== TG 18:1_36:1 ==

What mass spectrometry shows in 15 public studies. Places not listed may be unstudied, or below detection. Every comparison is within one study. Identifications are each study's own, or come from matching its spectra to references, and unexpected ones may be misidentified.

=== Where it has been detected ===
* blood plasma (Homo sapiens) — 4 studies
* liver (Mus musculus) — 2 studies
* blood serum (Bos taurus) — 1 study
* blood serum (Homo sapiens) — 1 study
* umbilical cord blood plasma (Homo sapiens) — 1 study
* MCF-7 cells (Homo sapiens) — 1 study
* T-47D cells (Homo sapiens) — 1 study
* A549 cells (Homo sapiens) — 1 study
* bone marrow-derived macrophages (Mus musculus) — 1 study
* liver tumor (Mus musculus) — 1 study
* blood plasma (Mus musculus) — 1 study
* liver (Rattus norvegicus) — 1 study

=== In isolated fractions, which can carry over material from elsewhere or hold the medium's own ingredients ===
* SH-SY5Y cells, endolysosomes (Homo sapiens) — 1 study

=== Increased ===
* long-chain triglyceride ketogenic diet vs control diet [plasma of mice bearing A375 human melanoma xenografts]: 2.4× (n=11)
* LCT-MCT ketogenic diet vs control diet [plasma of mice bearing A375 human melanoma xenografts]: 2.2× (n=10)
* long-chain triglyceride ketogenic diet vs control diet [plasma of mice bearing WM3000 human melanoma xenografts]: 1.9× (n=12)
* LCT-MCT ketogenic diet vs control diet [plasma of mice bearing WM3000 human melanoma xenografts]: 1.9× (n=12); this study has 2 more such comparisons
* acetylated LDL preload vs untreated [bone marrow-derived macrophages from male C57BL/6J mice]: 3.4× (n=4)
* TLR2 ligand (48 h) vs untreated [bone marrow-derived macrophages from male C57BL/6J mice]: 1.8× (n=4)
* TLR3 ligand (48 h) vs untreated [bone marrow-derived macrophages from male C57BL/6J mice]: 16× (n=4)
* TLR4 ligand (48 h) vs untreated [bone marrow-derived macrophages from male C57BL/6J mice]: 34× (n=4); this study has 6 more such comparisons
* TLR3 ligand (24 h) vs untreated [bone marrow-derived macrophages differentiated in culture from C57BL/6J mice]: 2.3× (n=4)
* TLR4 ligand (24 h) vs untreated [bone marrow-derived macrophages differentiated in culture from C57BL/6J mice]: 2.2× (n=4)
* TLR2 ligand (48 h) vs untreated [bone marrow-derived macrophages differentiated in culture from C57BL/6J mice]: 2.1× (n=4)
* TLR3 ligand (48 h) vs untreated [bone marrow-derived macrophages differentiated in culture from C57BL/6J mice]: 9.6× (n=4); this study has 3 more such comparisons
* TLR2 ligand (48 h) vs untreated, wild type [bone marrow-derived macrophages from C57BL/6J mice]: 2.8× (n=4)
* TLR3 ligand (48 h) vs untreated, wild type [bone marrow-derived macrophages from C57BL/6J mice]: 6.8× (n=3)
* TLR4 ligand (48 h) vs untreated, wild type [bone marrow-derived macrophages from C57BL/6J mice]: 11× (n=4)
* TLR2 ligand (48 h) vs untreated, TRIF knockout [bone marrow-derived macrophages from C57BL/6J mice]: 2.3× (n=4)
* TLR4 ligand (48 h) vs untreated, TRIF knockout [bone marrow-derived macrophages from C57BL/6J mice]: 5.3× (n=3)
* TLR2 ligand (48 h) vs untreated [bone marrow-derived macrophages from C57BL/6J mice]: 2.5× (n=4)
* TLR3 ligand (48 h) vs untreated [bone marrow-derived macrophages from C57BL/6J mice]: 20× (n=4)
* TLR4 ligand (48 h) vs untreated [bone marrow-derived macrophages from C57BL/6J mice]: 12× (n=4)
* TLR7 ligand (48 h) vs untreated [bone marrow-derived macrophages from C57BL/6J mice]: 8.6× (n=4); this study has 2 more such comparisons
* interferon-gamma vs untreated [bone marrow-derived macrophages from C57BL/6J mice, wild-type]: 1.6× (n=4)
* TLR3 ligand vs untreated [bone marrow-derived macrophages from C57BL/6J mice, wild-type]: 5.9× (n=4)
* TLR4 ligand vs untreated [bone marrow-derived macrophages from C57BL/6J mice, wild-type]: 4× (n=4)
* TLR4 ligand plus interferon-gamma vs untreated [bone marrow-derived macrophages from C57BL/6J mice, wild-type]: 6.7× (n=4); this study has 3 more such comparisons
* high fat diet vs control diet, both PBS injected [liver of adult male C57BL/6N mice]: 11× (n=4)
* chronic 10% CCl4 vs olive oil control [liver of adult male mice]: 3.1× (n=6)
* giredestrant (1 nM, 7 days) vs DMSO [human MCF-7 breast cancer cells]: 1.5× (n=4)
* palbociclib (200 nM, 7 days) vs DMSO [human MCF-7 breast cancer cells]: 2× (n=4)
* giredestrant plus palbociclib (7 days) vs DMSO [human MCF-7 breast cancer cells]: 3.9× (n=4)

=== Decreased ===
* giredestrant (14 days) vs DMSO [human MCF-7 breast cancer cells]: 1.6× (n=4)
* giredestrant (1 nM, 7 days) vs DMSO [human T-47D breast cancer cells]: 1.9× (n=4)
* giredestrant plus palbociclib (7 days) vs DMSO [human T-47D breast cancer cells]: 3.3× (n=4)